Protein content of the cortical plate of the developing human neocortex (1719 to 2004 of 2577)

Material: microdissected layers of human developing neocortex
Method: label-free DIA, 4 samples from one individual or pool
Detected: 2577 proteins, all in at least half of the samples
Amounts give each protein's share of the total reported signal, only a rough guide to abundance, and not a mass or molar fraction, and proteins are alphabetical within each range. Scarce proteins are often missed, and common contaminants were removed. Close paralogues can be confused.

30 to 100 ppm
ABCB7; ABCD3; ABR; ACAD8; ACADVL; ACBD3; ACSL3; ACTR1B; ACYP1; ADPRS; AGPAT4; AKAP17A; ANK2; ANKRD18A; ANXA2; AP3M1; APRT; ARHGEF7; ARIH1; ARL2; ATCAY.
ATP1B1; ATP1B2; ATP2B3; ATP6V0D1; ATXN2L; AZGP1; BANF1; BCL7A; BCR; BRD1; BRD4; BTAF1; BTF3; CAD; CASK; CDKN2AIP; CHCHD3; CHCHD6; CHMP2A; CHMP5; CLINT1.
CLVS2; CMPK1; CNBP; CNOT2; COMT; COPG2; CRAT; CRYZ; CSNK1A1; CTPS1; CTPS2; CTR9; CUL5; CYB5B; DBNL; DDRGK1; DDX18; DEF6; DFFA; DHCR7; DMAP1.
DNAJB11; DNAJB3; DNMT3A; EEF1E1; EEFSEC; EHD4; EIF2B2; EIF3H; EIF3I; EIPR1; EMC2; EMG1; EP400; EPHA5; ERLIN2; EXOC2; EXOC4; EXOC7; EXOSC10; EXOSC5; EXOSC7.
FAHD1; FAM50A; FARP1; FDPS; FLOT2; FLT4; FN1; FNBP1L; GATAD2A; GDAP1; GET4; GGCT; GIT2; GLRX3; GMPPB; GPKOW; GRIPAP1; GSDMA; GSDME; GSN; GSPT2.
GSTM1; GTF2B; GTF3C3; GTF3C4; H2AC14; HDHD2; HECTD1; HELLS; HIBCH; HSPA13; HSPBP1; IRF2BP2; IRGQ; ITGA2; KALRN; KBTBD6; KDM1B; KDM3B; KIF21A; KLC4; LAP3.
LARP7; LCLAT1; LDB1; LGALS7; LIN7A; LRRC4B; LTA4H; LYPLA2; MAGED2; MANF; MCM2; MCM3; MCM5; MCM7; MEAF6; METAP2; MICAL3; MPG; MSI1; MTPN; MUC16.
MYBBP1A; MYDGF; MYO6; NAMPT; NCOR1; NCSTN; NDUFA4; NDUFB3; NEDD8; NELFE; NEMF; NIF3L1; NOL4L; NOL9; NOP2; NR2F1; NRM; NT5DC2; NTPCR; NUDT1; NUDT16.
NUDT5; NUP214; NUP43; PABPC4L; PANK4; PAPSS1; PAX6; PAXX; PC; PCNA; PDE6D; PFAS; PGAM4; PGM1; PGM3; PHC2; PIGU; PIN4; PIP4K2A; PITPNC1; PLAA.
PML; PNKP; POLD1; POLR1C; PPAT; PPCS; PPID; PPIL2; PPM1B; PPP1R21; PPP3CB; PPP4R2; PRPF38A; PRTFDC1; PSME3; PSMF1; PTGR2; PUM1; PYGM; RAB1A; RAB2B.
RAB5B; RAB6C; RBM33; RBM4B; RCOR1; REEP5; RPA2; RPL28; RPL32; RPL7L1; RPS27; RRP12; S100A9; SAMD1; SARM1; SCAMP1; SCAPER; SCYL1; SEC16A; SEC23B; SEL1L.
SENP3; SERPINH1; SF3A2; SF3B4; SFRP1; SGTA; SH3BGRL3; SH3GLB2; SLC25A1; SLC2A1; SLC4A1AP; SMARCC1; SNRPGP15; SNX27; SPAST; SPIRE1; SRPK2; SRR; STRN; STT3B; STX5.
SYMPK; TAGLN2; TBC1D17; TBL1Y; THOC2; THYN1; TM9SF2; TOLLIP; TPM3; TRIP12; TSG101; TUBB8B; TXNDC5; U2AF1L4; UBE2L3; UQCRFS1P1; UROD; USP47; USP48; USP9Y; VAMP2.
VANGL2; VCL; VIRMA; VPS33A; WBP2; WDR70; XPNPEP1; XPO5; ZCCHC3; ZMIZ2; ZMPSTE24; ZMYM4; ZNF579.